VIT_09s0002g01760 (RNA helicase), Vitis vinifera

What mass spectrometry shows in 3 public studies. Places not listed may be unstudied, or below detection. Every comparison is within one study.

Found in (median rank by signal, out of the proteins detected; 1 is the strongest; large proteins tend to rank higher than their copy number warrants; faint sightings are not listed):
  berry mesocarp — no. 210 of 1400 (1 study)
  berry skin — no. 330 of 1000 (1 study)
  berry skin (Vitis vinifera with Vitis berlandieri with Vitis riparia) — no. 460 of 1000 (1 study)
  leaf (Vitis vinifera with Grapevine red blotch virus) — no. 910 of 3000 (1 study)
  leaf — no. 1100 of 2900 (1 study)
  leaf petiole (Vitis vinifera with Grapevine red blotch virus) — no. 1300 of 4000 (1 study)
  leaf petiole — no. 1400 of 3900 (1 study)
  young leaf — no. 1700 of 2400 (1 study)